Metabolites in heart tissue of sedentary adult male F344 rats

Heart tissue came from six-month-old male Fischer 344 rats that served as sedentary controls in an eight-week endurance exercise training study. On a schedule matching the trained rats, the controls spent time on a stationary treadmill. Powdered heart tissue was extracted and analysed by reversed-phase liquid chromatography–mass spectrometry in positive ion mode.

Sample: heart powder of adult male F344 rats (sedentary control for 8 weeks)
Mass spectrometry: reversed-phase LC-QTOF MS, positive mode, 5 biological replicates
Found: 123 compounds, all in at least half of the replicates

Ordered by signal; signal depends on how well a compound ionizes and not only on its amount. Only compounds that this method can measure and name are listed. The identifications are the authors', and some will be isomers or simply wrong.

1. CAR 18:1
2. LPC 16:0
3. LPC 20:4
4. CAR 18:0
5. CAR 16:0
6. Leu-Pro
7. CAR 18:2
8. Ile-Pro
9. LPC 18:2
10. CAR 16:1
11. CAR 14:0
12. CAR 2:0
13. PC 34:1
14. Creatine
15. LPC 20:3
16. PC 40:6
17. PC 38:6
18. CAR 16:2
19. LPC 18:1
20. CAR 14:1
21. CAR 12:0
22. PC 32:0
23. DG 36:3
24. PC 36:3
25. PC 36:2
26. PC 34:2
27. DG 34:1
28. Deoxyguanosine
29. Pantothenic acid
30. DG 34:2
31. PC 36:4
32. MG 18:1
33. PC 34:4
34. Sphinganine (C16)
35. CAR 14:2
36. CAR 4:0
37. CAR 3:0
38. CAR 10:0
39. Nicotinamide
40. SM 34:2;O2
41. LPC 17:0
42. SM 36:1;O2
43. CAR 20:0
44. Carnitine
45. CAR 12:1
46. PC 40:8
47. PC 32:1
48. CAR 4:0;OH
49. MG 16:0
50. CAR 5:0;OH
51. SM 38:1;O2
52. SM 40:1;O2
53. CAR 6:0
54. SM 36:2;O2
55. CAR 8:0
56. CAR 5:0
57. SM 42:2;O2
58. PC 32:2
59. DG 18:1_18:1
60. PC 34:3
61. 5'-Methylthioadenosine
62. PC 30:0
63. Hypoxanthine
64. SM 42:1;O2
65. LPC 16:1
66. CAR 16:3
67. LPC 15:0
68. Spermine
69. Phenylalanine
70. Choline
71. Valine
72. DG 32:0
73. LPE 18:0
74. Glutamine
75. Tryptophan
76. CAR 10:0;OH
77. SM 32:1;O2
78. Leucine or Isoleucine
79. LPC 20:0
80. CAR 10:1
81. PC 35:3
82. LPC 14:0
83. Sphingosine
84. GMP
85. Guanine
86. Leucine
87. Sphingosine 1-phosphate
88. Uric acid
89. Spermidine
90. LPE 18:2
91. CAR 8:0;OH
92. PC 33:2
93. Proline
94. MG 14:0
95. alpha-Tocopherol
96. Pyroglutamic acid
97. Sphinganine
98. Methionine
99. Glycerophosphocholine
100. CAR 11:0
101. Citric acid
102. Isoleucine
103. DG 32:1
104. gamma-Glutamylisoleucine
105. gamma-Glutamylleucine
106. CAR 5:1
107. Indole-3-propionic acid
108. N-Acetylneuraminic acid
109. FA 18:2
110. CAR 8:1
111. Glucose
112. FA 18:1
113. SM 35:1;O2
114. Pro-Phe
115. Cytidine
116. CAR 9:0
117. Ile-Val
118. Glu-Phe
119. Biliverdin
120. Lysine
121. gamma-Glutamyltyrosine
122. 5-Hydroxytryptophan
123. Kynurenine

Acylcarnitines of long-chain fatty acids lead the list, with CAR 18:1 first, alongside lysophosphatidylcholines such as LPC 16:0 and LPC 20:4 and the energy buffer creatine. This fits a muscle that burns fatty acids in its mitochondria. Blood in the tissue may add some plasma lipids.